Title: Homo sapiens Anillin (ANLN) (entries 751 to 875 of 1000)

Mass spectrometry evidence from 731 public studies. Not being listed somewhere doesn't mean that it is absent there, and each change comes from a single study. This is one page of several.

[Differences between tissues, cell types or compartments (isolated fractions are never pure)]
- human neural stem cells; nucleus vs whole cell input: 2× higher (n=4)
- human neural stem cells; nucleus vs cytosol: 3.4× higher (n=4)
- human SW480 colorectal cancer cells; small extracellular vesicles vs cell lysate: quantified only in SW480 sEV (n=3)
- human SW480 colorectal cancer cells; large extracellular vesicles vs cell lysate: quantified only in SW480 lEV (n=3)
- human SW480 colorectal cancer cells; small membrane-bound remnants vs cell lysate: quantified only in SW480 sMB-R (n=3)
- human SW620 colorectal cancer cells; large extracellular vesicles vs cell lysate: 5× higher (n=3)
- human SW620 colorectal cancer cells; small membrane-bound remnants vs cell lysate: 9.6× higher (n=3)
- Homo sapiens trophectoderm stem cells; extracellular vesicles vs whole cell lysate: 1.9× lower (n=6)
- Homo sapiens white matter; purified myelin vs white matter homogenate: 3.2× higher (n=2)
- laser-microdissected formalin-fixed post-mortem human brain tissue; white matter vs cortex in control brain: 20× higher (n=3)

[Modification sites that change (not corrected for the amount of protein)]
- K237 acetylation (Q9NQW6): human HAP1 cells; MS-275 (3 µM, 24 h) vs untreated: 1.6× higher (n=3)
- K237 acetylation (Q9NQW6): human HAP1 cells; HDAC3 knockout with catalytically inactive HDAC3 vs wild type: 2× higher (n=3)
- K331 acetylation (Q9NQW6): human HAP1 cells; MS-275 (3 µM, 24 h) vs untreated: 1.4× higher (n=3)
- K331 acetylation (Q9NQW6): human HAP1 cells; HDAC3 knockout with catalytically inactive HDAC3 vs wild type: 1.8× higher (n=3)
- K452 acetylation (Q9NQW6): human HAP1 cells; HDAC3 knockout with catalytically inactive HDAC3 vs wild type: 1.3× higher (n=3)
- K475 acetylation (Q9NQW6): human HAP1 cells; MS-275 (3 µM, 24 h) vs untreated: 1.9× higher (n=3)
- K475 acetylation (Q9NQW6): human HAP1 cells; HDAC3 knockout with catalytically inactive HDAC3 vs wild type: 1.5× higher (n=3)
- K482 acetylation (Q9NQW6): human HAP1 cells; MS-275 (3 µM, 24 h) vs untreated: 1.5× higher (n=3)
- K59 acetylation (Q9NQW6): human HAP1 cells; MS-275 (3 µM, 24 h) vs untreated: 1.5× higher (n=3)
- K59 acetylation (Q9NQW6): human HAP1 cells; HDAC3 knockout with catalytically inactive HDAC3 vs wild type: 1.7× higher (n=3)
- K644 acetylation (Q9NQW6): human HAP1 cells; HDAC3 knockout with catalytically inactive HDAC3 vs wild type: 2.5× higher (n=3)
- K647 acetylation (Q9NQW6): human HAP1 cells; MS-275 (3 µM, 24 h) vs untreated: 3× higher (n=3)
- K647 acetylation (Q9NQW6): human HAP1 cells; HDAC3 knockout with catalytically inactive HDAC3 vs wild type: 1.9× higher (n=3)
- K706 acetylation (Q9NQW6): human HAP1 cells; MS-275 (3 µM, 24 h) vs untreated: 1.4× higher (n=3)
- K706 acetylation (Q9NQW6): human HAP1 cells; HDAC3 knockout with catalytically inactive HDAC3 vs wild type: 1.5× higher (n=3)
- K717 acetylation (Q9NQW6): human HAP1 cells; MS-275 (3 µM, 24 h) vs untreated: 1.3× higher (n=3)
- S102 phosphorylation (Q9NQW6): human HaCaT cells; 10% serum (10 min) vs untreated: 5.9× lower (n=4)
- S141 phosphorylation (Q9NQW6): human retinal pigment epithelial cells; USP7 inhibitor (4 h) vs untreated: 1.7× higher (n=2)
- S141 phosphorylation (Q9NQW6): human retinal pigment epithelial cells; okadaic acid vs untreated: 4.1× higher (n=3)
- S141 phosphorylation (Q9NQW6): human RPE1 epithelial cells; DYRK1B-SFB overexpression (doxycycline, 36 h) vs DYRK1B control line: 1.7× lower (n=2)
- S141 phosphorylation (Q9NQW6): human RPE-1 retinal pigment epithelial cells; DYRK1A(WT)-SFB overexpression vs parental: 5.2× lower (n=4)
- S141 phosphorylation (Q9NQW6): human RPE-1 retinal pigment epithelial cells; kinase-dead DYRK1A(K188R)-SFB vs wild-type DYRK1A-SFB overexpression: 4.5× higher (n=4)
- S182 phosphorylation (Q9NQW6): FACS-sorted erythroid cells from in vitro differentiation of human CD34+ hematopoietic stem and progenitor cells; orthochromatic stage vs polychromatophilic stage: 4.1× lower (n=4)
- S182 phosphorylation (Q9NQW6): human MIA PaCa-2 pancreatic cancer cells; MRTX1257 (24 h) vs DMSO: 2.5× lower (n=4)
- S182 phosphorylation (Q9NQW6): human ML-1 cells; 10% serum (10 min) vs untreated: 1.5× lower (n=4)
- S182 phosphorylation (Q9NQW6): human pancreatic ductal adenocarcinoma cells; copanlisib (24 h) vs vehicle control (24 h): 2.1× lower (n=3)
- S182 phosphorylation (Q9NQW6): human pancreatic ductal adenocarcinoma cells; copanlisib plus subasumstat (24 h) vs vehicle control (24 h): 2× lower (n=3)
- S182 phosphorylation (Q9NQW6): human retinal pigment epithelial cells; okadaic acid vs untreated: 1.4× lower (n=3)
- S182 phosphorylation (Q9NQW6): human pluripotent stem cells differentiating into cerebral organoids; 8 days vs 0 min of differentiation: 1.6× lower (n=4)
- S182 phosphorylation (Q9NQW6): human U251 glioblastoma cells; 10 µM ALGERNON (72 h) vs untreated: 2.2× higher (n=4)
- S182 phosphorylation (Q9NQW6): human U2OS osteosarcoma cells; ionizing irradiation vs untreated, urea lysis: 4.6× lower (n=3)
- S182 phosphorylation (Q9NQW6): human U2OS osteosarcoma cells; ionizing irradiation vs untreated, RNA-Bee lysis: 4.5× lower (n=3)
- S182 and/or T194 phosphorylation (Q9NQW6): human 59M ovarian cancer cells; CT45 siRNA vs control siRNA, untreated: 1.7× higher (n=4)
- S225 phosphorylation (Q9NQW6): human BT-474 cells; 10% serum (10 min) vs untreated: 4.6× lower (n=4)
- S225 phosphorylation (Q9NQW6): human cardiac myocytes (HCM) in culture; 10% serum (10 min) vs untreated: 1.8× lower (n=4)
- S225 phosphorylation (Q9NQW6): human DLD-1 cells; 10% serum (10 min) vs untreated: 4.2× lower (n=4)
- S225 phosphorylation (Q9NQW6): human HaCaT cells; 10% serum (10 min) vs untreated: 2× lower (n=4)
- S225 phosphorylation (Q9NQW6): human retinal pigment epithelial cells; okadaic acid vs untreated: 2.5× higher (n=3)
- S225 phosphorylation (Q9NQW6): human RPE-1 retinal pigment epithelial cells; DYRK1A(WT)-SFB overexpression vs parental: 5.1× lower (n=4)
- S225 phosphorylation (Q9NQW6): human RPE-1 retinal pigment epithelial cells; kinase-dead DYRK1A(K188R)-SFB vs wild-type DYRK1A-SFB overexpression: 3.5× higher (n=4)
- S268 phosphorylation (Q9NQW6): human retinal pigment epithelial cells; USP7 inhibitor (4 h) vs untreated: 1.7× higher (n=2)
- S268 phosphorylation (Q9NQW6): human retinal pigment epithelial cells; okadaic acid vs untreated: 7.3× higher (n=3)
- S276 phosphorylation (Q9NQW6): human retinal pigment epithelial cells; USP7 inhibitor (2 h) vs untreated: 1.5× higher (n=3)
- S276 phosphorylation (Q9NQW6): human retinal pigment epithelial cells; USP7 inhibitor (4 h) vs untreated: 1.7× higher (n=2)
- S281 phosphorylation (Q9NQW6): human retinal pigment epithelial cells; okadaic acid vs untreated: 1.9× higher (n=3)
- S286 phosphorylation (Q9NQW6): human retinal pigment epithelial cells; okadaic acid vs untreated: 1.7× higher (n=3)
- S295 phosphorylation (Q9NQW6): human retinal pigment epithelial cells; USP7 inhibitor (2 h) vs untreated: 1.4× lower (n=3)
- S295 phosphorylation (Q9NQW6): human retinal pigment epithelial cells; okadaic acid vs untreated: 1.4× lower (n=3)
- S302 phosphorylation (Q9NQW6): human RPE-1 retinal pigment epithelial cells; DYRK1A(WT)-SFB overexpression vs parental: 2.2× lower (n=4)
- S302 phosphorylation (Q9NQW6): human RPE-1 retinal pigment epithelial cells; kinase-dead DYRK1A(K188R)-SFB vs wild-type DYRK1A-SFB overexpression: 2.4× higher (n=4)
- S323 phosphorylation (Q9NQW6): human ACHN kidney cancer cells with RICTOR shRNA vs human ACHN kidney cancer cells with scrambled shRNA; RICTOR shRNA vs scrambled shRNA, both not irradiated: 4.2× lower (n=4)
- S323 phosphorylation (Q9NQW6): human cardiac myocytes (HCM) in culture; 10% serum (10 min) vs untreated: 2.5× lower (n=4)
- S323 phosphorylation (Q9NQW6): FACS-sorted erythroid cells from in vitro differentiation of human CD34+ hematopoietic stem and progenitor cells; orthochromatic stage vs polychromatophilic stage: 4.5× lower (n=4)
- S323 phosphorylation (Q9NQW6): human H1975 lung adenocarcinoma cells; osimertinib-resistant AZR4 vs sensitive parental, both treated with 50 nM osimertinib for 1 h: 1.5× lower (n=3)
- S323 phosphorylation (Q9NQW6): human NCI-H358 lung cancer cells; MRTX1257 (24 h) vs DMSO: 2.1× lower (n=4)
- S323 phosphorylation (Q9NQW6): human liver cancer cells; PIM3 overexpression vs control: 1.8× higher (n=3)
- S323 phosphorylation (Q9NQW6): human MIA PaCa-2 pancreatic cancer cells; MRTX1257 (24 h) vs DMSO: 2.7× lower (n=4)
- S323 phosphorylation (Q9NQW6): human PANC-1 pancreatic carcinoma cells; vvDD-IL2 vaccinia virus infection vs mock: 1.5× lower (n=4)
- S323 phosphorylation (Q9NQW6): human pancreatic ductal adenocarcinoma cells; copanlisib (24 h) vs vehicle control (24 h): 2.1× lower (n=3)
- S323 phosphorylation (Q9NQW6): human pancreatic ductal adenocarcinoma cells; copanlisib plus subasumstat (24 h) vs vehicle control (24 h): 1.9× lower (n=3)
- S323 phosphorylation (Q9NQW6): human retinal pigment epithelial cells; USP7 inhibitor (2 h) vs untreated: 2× higher (n=3)
- S323 phosphorylation (Q9NQW6): human retinal pigment epithelial cells; USP7 inhibitor (4 h) vs untreated: 2.7× higher (n=2)
- S323 phosphorylation (Q9NQW6): human RPE1 epithelial cells; DYRK1B-SFB overexpression (doxycycline, 36 h) vs DYRK1B control line: 5.4× lower (n=2)
- S323 phosphorylation (Q9NQW6): human RPE-1 retinal pigment epithelial cells; DYRK1A(WT)-SFB overexpression vs parental: 4.1× lower (n=4)
- S323 phosphorylation (Q9NQW6): human RPE-1 retinal pigment epithelial cells; kinase-dead DYRK1A(K188R)-SFB vs wild-type DYRK1A-SFB overexpression: 3.7× higher (n=4)
- S323 phosphorylation (Q9NQW6): human pluripotent stem cells differentiating into cerebral organoids; 4 days vs 0 min of differentiation: 1.6× lower (n=4)
- S323 phosphorylation (Q9NQW6): human pluripotent stem cells differentiating into cerebral organoids; 8 days vs 0 min of differentiation: 2.4× lower (n=4)
- S323 phosphorylation (Q9NQW6): human SW-480 colorectal adenocarcinoma cells; LB-100 (4 µM, 12 h) vs untreated: 2.2× higher (n=4)
- S339 phosphorylation (Q9NQW6): human cardiac myocytes (HCM) in culture; 10% serum (10 min) vs untreated: 5× higher (n=4)
- S339 phosphorylation (Q9NQW6): human DLD-1 cells; 10% serum (10 min) vs untreated: 4.2× higher (n=4)
- S339 phosphorylation (Q9NQW6): human HaCaT cells; 10% serum (10 min) vs untreated: 3.1× higher (n=4)
- S339 phosphorylation (Q9NQW6): human ML-1 cells; 10% serum (10 min) vs untreated: 17× higher (n=4)
- S339 phosphorylation (Q9NQW6): human retinal pigment epithelial cells; okadaic acid vs untreated: 2× higher (n=3)
- S339 phosphorylation (Q9NQW6): human RPE-1 retinal pigment epithelial cells; DYRK1A(WT)-SFB overexpression vs parental: 4.4× lower (n=4)
- S339 phosphorylation (Q9NQW6): human RPE-1 retinal pigment epithelial cells; kinase-dead DYRK1A(K188R)-SFB vs wild-type DYRK1A-SFB overexpression: 4.9× higher (n=4)
- S388 phosphorylation (Q9NQW6): human NCI-H358 lung cancer cells; MRTX1257 (24 h) vs DMSO: 1.7× lower (n=4)
- S388 phosphorylation (Q9NQW6): human MIA PaCa-2 pancreatic cancer cells; MRTX1257 (24 h) vs DMSO: 2.3× lower (n=4)
- S388 phosphorylation (Q9NQW6): human SW-480 colorectal adenocarcinoma cells; LB-100 (4 µM, 12 h) vs untreated: 4× higher (n=4)
- S388 phosphorylation (Q9NQW6): human SW837 colorectal cancer cells; MRTX1257 (72 h) vs DMSO: 1.3× lower (n=4)
- S417 phosphorylation (Q9NQW6): human SW-480 colorectal adenocarcinoma cells; LB-100 (4 µM, 12 h) vs untreated: 2.3× higher (n=4)
- S419 phosphorylation (Q9NQW6): human OVCAR5 ovarian cancer cells; cisplatin for 24 h vs untreated, V5 control cells: 2× higher (n=4)
- S419 phosphorylation (Q9NQW6): human SW-480 colorectal adenocarcinoma cells; LB-100 (4 µM, 12 h) vs untreated: 2.8× higher (n=4)
- S449 phosphorylation (Q9NQW6): human A549 cells; HBSS starvation (1 h) vs fed DMEM: 2.3× lower (n=6)
- S449 phosphorylation (Q9NQW6): human BL-2 Burkitt lymphoma cells; 30 min anti-IgM stimulation vs unstimulated, both with DMSO solvent: 3.5× lower (n=2)
- S449 phosphorylation (Q9NQW6): human cardiac myocytes (HCM) in culture; 10% serum (10 min) vs untreated: 4.9× lower (n=4)
- S449 phosphorylation (Q9NQW6): human MIA PaCa-2 pancreatic cancer cells; MRTX1257 (24 h) vs DMSO: 2.1× lower (n=4)
- S449 phosphorylation (Q9NQW6): human PANC-1 pancreatic carcinoma cells; vvDD-IL2 vaccinia virus infection vs mock: 2× lower (n=4)
- S449 phosphorylation (Q9NQW6): human RPE1 epithelial cells; DYRK1B-SFB overexpression (doxycycline, 36 h) vs DYRK1B control line: 1.6× lower (n=2)
- S449 phosphorylation (Q9NQW6): human SW-480 colorectal adenocarcinoma cells; LB-100 (4 µM, 12 h) vs untreated: 2.7× higher (n=4)
- S485 phosphorylation (Q9NQW6): human 5637 bladder cancer cells; hypoxia and glucose deprivation vs normoxia and glucose-replete: 2× higher (n=3)
- S485 phosphorylation (Q9NQW6): human BL-2 Burkitt lymphoma cells; 30 min anti-IgM stimulation vs unstimulated, both with DMSO solvent: 1.5× higher (n=2)
- S485 phosphorylation (Q9NQW6): human BT-474 cells; 10% serum (10 min) vs untreated: 2.6× higher (n=4)
- S485 phosphorylation (Q9NQW6): human cardiac myocytes (HCM) in culture; 10% serum (10 min) vs untreated: 4.2× higher (n=4)
- S485 phosphorylation (Q9NQW6): human coronary artery endothelial cells in culture; VEGFA (5 min) vs untreated: quantified only in VEGFA 5 min (n=4)
- S485 phosphorylation (Q9NQW6): human coronary artery endothelial cells in culture; VEGFA (15 min) vs untreated: quantified only in VEGFA 15 min (n=4)
- S485 phosphorylation (Q9NQW6): human coronary artery endothelial cells in culture; VEGFA (25 ng/ml, 15 min) vs untreated: 11× higher (n=4)
- S485 phosphorylation (Q9NQW6): human D425 medulloblastoma cells; Prostetin (250 nM, 1 h) vs DMSO, both stimulated with bFGF: 1.5× lower (n=3)
- S485 phosphorylation (Q9NQW6): human DLD-1 cells; 10% serum (10 min) vs untreated: 4.2× higher (n=4)
- S485 phosphorylation (Q9NQW6): human HaCaT cells; 10% serum (10 min) vs untreated: 5.3× higher (n=4)
- S485 phosphorylation (Q9NQW6): human liver cancer cells; PIM3 overexpression vs control: 1.6× higher (n=3)
- S485 phosphorylation (Q9NQW6): human ML-1 cells; 10% serum (10 min) vs untreated: 9.2× higher (n=4)
- S485 phosphorylation (Q9NQW6): human retinal pigment epithelial cells; USP7 inhibitor (4 h) vs untreated: 1.6× higher (n=2)
- S485 phosphorylation (Q9NQW6): human retinal pigment epithelial cells; okadaic acid vs untreated: 3.7× higher (n=3)
- S485 phosphorylation (Q9NQW6): human RPE1 epithelial cells; DYRK1B-SFB overexpression (doxycycline, 36 h) vs DYRK1B control line: 1.9× higher (n=2)
- S485 phosphorylation (Q9NQW6): human RPE-1 retinal pigment epithelial cells; DYRK1A(WT)-SFB overexpression vs parental: 4.5× lower (n=4)
- S485 phosphorylation (Q9NQW6): human RPE-1 retinal pigment epithelial cells; kinase-dead DYRK1A(K188R)-SFB vs wild-type DYRK1A-SFB overexpression: 3.7× higher (n=4)
- S485 phosphorylation (Q9NQW6): human skin-derived mast cells cultured from skin; SCF (8 min) vs untreated: quantified only in SCF 8 min (n=3)
- S485 phosphorylation (Q9NQW6): human skin-derived mast cells cultured from foreskin tissue; SCF (8 min) vs untreated: quantified only in SCF 8 min (n=3)
- S485 phosphorylation (Q9NQW6): human SW-480 colorectal adenocarcinoma cells; LB-100 (4 µM, 12 h) vs untreated: 2.3× higher (n=4)
- S517 and/or S518 phosphorylation (Q9NQW6): human OVCAR5 ovarian cancer cells; cisplatin for 24 h vs untreated, V5-CT45 cells: 1.8× higher (n=4)
- S518 phosphorylation (Q9NQW6): human HMEC-1 microvascular endothelial cells; cardiac progenitor cell EVs (30 min) vs PBS: 2× higher (n=3)
- S518 phosphorylation (Q9NQW6): human retinal pigment epithelial cells; USP7 inhibitor (2 h) vs untreated: 3.4× lower (n=3)
- S518 phosphorylation (Q9NQW6): human retinal pigment epithelial cells; USP7 inhibitor (4 h) vs untreated: 3.2× lower (n=2)
- S518 phosphorylation (Q9NQW6): human retinal pigment epithelial cells; okadaic acid vs untreated: 1.5× lower (n=3)
- S54 phosphorylation (Q9NQW6): FACS-sorted erythroid cells from in vitro differentiation of human CD34+ hematopoietic stem and progenitor cells; orthochromatic stage vs polychromatophilic stage: 4.9× lower (n=4)